# Cryptococcus neoformans latent isolate UgCl223 versus reference strain KN99α in YPD culture

UgCl223 is a clinical isolate of C. neoformans serotype A that establishes a persistent but non-lethal (latent) lung infection in mice. KN99α is the standard laboratory reference strain, which causes typical lethal disease. Both were grown overnight in YPD broth at 30 °C and compared as whole-cell proteomes to look for intrinsic differences between the strains before any contact with a host.

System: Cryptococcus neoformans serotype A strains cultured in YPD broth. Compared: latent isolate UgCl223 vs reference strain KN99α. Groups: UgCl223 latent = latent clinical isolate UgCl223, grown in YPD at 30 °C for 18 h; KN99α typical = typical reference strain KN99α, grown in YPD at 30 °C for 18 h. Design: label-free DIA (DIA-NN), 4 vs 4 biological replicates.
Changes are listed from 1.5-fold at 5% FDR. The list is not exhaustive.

Of 4064 proteins tested, 34 were higher and 47 lower in “UgCl223 latent” than in “KN99α typical”.

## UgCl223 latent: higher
CNAG_06027 – Aryl-alcohol dehydrogenase: 40×, 4/4 agree
CNAG_02984 – Sarcosine oxidase: 5.5×, 4/4 agree
CNAG_00133 – Transcriptional coactivator p15 (PC4) C-terminal domain-containing protein: 5.3×, 4/4 agree
CNAG_04575 – G2/mitotic-specific cyclin 1/2: 5×, 4/4 agree
CNAG_03413 – Alginate lyase: 4.9×, 3/3 agree
CNAG_05256 – catalase: 4.8×, 4/4 agree
CNAG_05258 – Glucose-methanol-choline oxidoreductase: 4.5×, 4/4 agree
CNAG_02888 – Glutathione hydrolase: 4.5×, 2/2 agree
CNAG_03655 – PH domain-containing protein: 4.1×, 4/4 agree
CNAG_03524 – Transmembrane receptor: 4.1×, 4/4 agree
CNAG_06916 – C3H1-type domain-containing protein: 4×, 2/2 agree
CNAG_07908 – Aconitate hydratase, mitochondrial: 3.9×, 4/4 agree
CNAG_01078 – Aldehyde dehydrogenase (NAD ): 3.7×, 4/4 agree
CNAG_02589 – BZIP domain-containing protein: 3.5×, 2/2 agree
CNAG_01262 – Guanine nucleotide-binding protein subunit beta: 3.2×, 2/2 agree
CNAG_01144 – Replication protein A subunit: 3×, 4/4 agree
CNAG_05847 – Thioredoxin reductase: 2.9×, 4/4 agree
CNAG_06336 – glucan endo-1,3-beta-D-glucosidase: 2.9×, 4/4 agree
CNAG_00299 – DNA repair protein RAD5: 2.8×, 2/2 agree
CNAG_03167 – non-specific serine/threonine protein kinase: 2.6×, 4/4 agree
CNAG_02047 – N-acetyltransferase domain-containing protein: 2.6×, 4/4 agree
CNAG_00812 – Cohesin complex subunit SA-1/2: 2.2×, 4/4 agree
CNAG_03637 – ATP-dependent DNA helicase II subunit 2: 2.2×, 3/3 agree
CNAG_01584 – Hydrolase: 2.2×, 4/4 agree
URE2 – Urease accessory protein 2: 2.2×, 4/4 agree
CNAG_00966 – Aromatic-L-amino-acid decarboxylase: 2.1×, 4/4 agree
CNAG_03767 – Structural maintenance of chromosomes protein: 1.9×, 4/4 agree
CNAG_00485 – Uncharacterized protein: 1.8×, 4/4 agree
CNAG_01173 – Uncharacterized protein: 1.8×, 4/4 agree

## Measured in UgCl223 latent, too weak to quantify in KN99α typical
CNAG_07312 – DUF5519 domain-containing protein: 4/4 replicates
CNAG_06868 – phosphopyruvate hydratase: 4/4 replicates
CNAG_05471 – alpha-glucosidase: 4/4 replicates
CNAG_00587 – Ricin B lectin domain-containing protein: 4/4 replicates
CNAG_01857 – Uncharacterized protein: 4/4 replicates

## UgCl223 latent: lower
CNAG_06287 – Glutathione peroxidase: 14×, 3/3 agree
CNAG_02190 – COX assembly mitochondrial protein: 12×, 2/2 agree
CNAG_04025 – Transaldolase: 9.6×, 2/2 agree
AOX1 – Alternative oxidase, mitochondrial: 7.5×, 4/4 agree
CNAG_03301 – Mitochondrial import inner membrane translocase subunit: 7.2×, 3/3 agree
CNAG_05831 – Endoribonuclease: 7.2×, 2/2 agree
CNAG_01565 – Biotin-[acetyl-CoA-carboxylase] ligase: 6.9×, 2/2 agree
CNAG_02491 – Non-structural maintenance of chromosomes element 4: 6.2×, 2/2 agree
CNAG_07999 – IMS import disulfide relay-system CHCH-CHCH-like Cx9C domain-containing protein: 5.8×, 2/2 agree
CNAG_02296 – Ribokinase: 5.4×, 4/4 agree
CNAG_02772 – Phosphoglycerate mutase: 5.4×, 2/2 agree
CNAG_02924 – Histone H1: 5.3×, 3/3 agree
CNAG_02944 – Acid phosphatase: 5.3×, 2/2 agree
CNAG_06893 – Uncharacterized protein: 5.1×, 2/2 agree
CNAG_03875 – Galactose-1-phosphate uridylyltransferase: 5.1×, 4/4 agree
CNAG_06294 – 2-oxoadipate dioxygenase/decarboxylase: 5×, 3/3 agree
CNAG_02443 – NADH dehydrogenase: 5×, 2/2 agree
CNAG_01231 – Agmatinase: 4.6×, 2/2 agree
CNAG_02577 – Ceramide very long chain fatty acid hydroxylase: 4.2×, 2/2 agree
CNAG_06935 – Isochorismatase hydrolase: 4.1×, 2/2 agree
CNAG_00735 – aldehyde dehydrogenase (NAD(+)): 4.1×, 4/4 agree
CNAG_01635 – DUF1479 domain protein: 4.1×, 2/2 agree
CNAG_01150 – Omega-6 fatty acid desaturase (Delta-12 desaturase): 4.1×, 2/2 agree
CNAG_00639 – Oxo-4-hydroxy-4-carboxy-5-ureidoimidazoline decarboxylase domain-containing protein: 3.9×, 2/2 agree
CNAG_00278 – Methionine aminopeptidase: 3.9×, 2/2 agree
CNAG_01184 – Uncharacterized protein: 3.6×, 2/2 agree
CNAG_05769 – Cytoplasmic protein: 3.2×, 2/2 agree
CNAG_03609 – Uncharacterized protein: 3.1×, 3/3 agree
CNAG_05215 – BSD domain-containing protein: 3.1×, 4/4 agree
CNAG_00247 – Alpha-aminoadipic semialdehyde synthase: 2.9×, 4/4 agree
CNAG_04884 – Large ribosomal subunit protein eL42: 2.8×, 3/3 agree
CNAG_01923 – ATPase GET3: 2.8×, 4/4 agree
CNAG_06692 – Glucosamine 6-phosphate N-acetyltransferase: 2.7×, 3/3 agree
CNAG_04011 – Large subunit ribosomal protein L37a: 2.6×, 4/4 agree
CNAG_06520 – Methyltransferase domain-containing protein: 2.6×, 3/3 agree
CNAG_05379 – Regucalcin: 2.6×, 4/4 agree
CNAG_03759 – Conidiation-specific protein 6: 2.5×, 4/4 agree
CNAG_00067 – Protein translocase SEC61 complex gamma subunit: 2.3×, 4/4 agree
CNAG_00655 – Large subunit acidic ribosomal protein P1: 2.2×, 4/4 agree
CNAG_04112 – Oxidoreductase: 2.1×, 3/3 agree
CNAG_01794 – 2-hydroxyacid dehydrogenase: 2×, 3/3 agree
CNAG_07446 – Mitochondrial protein: 2×, 3/3 agree
CNAG_04027 – Uncharacterized protein: 2×, 4/4 agree
CNAG_02935 – Malonic semialdehyde reductase: 1.9×, 4/4 agree
CNAG_02327 – Xaa-Pro dipeptidase: 1.9×, 4/4 agree
CNAG_04209 – Voltage-gated potassium channel protein beta-2 subunit: 1.8×, 4/4 agree
CNAG_06923 – Phosphoketolase: 1.8×, 4/4 agree

Compared with KN99α, the latent isolate has markedly more aryl-alcohol dehydrogenase, and also more catalase and sarcosine oxidase. It has less glutathione peroxidase, transaldolase and alternative oxidase, and lower levels of several mitochondrial import and respiratory-chain assembly factors. Because the two strains are genetically distinct and proteins were matched to the H99 reference, some apparent losses may reflect sequence divergence rather than lower expression.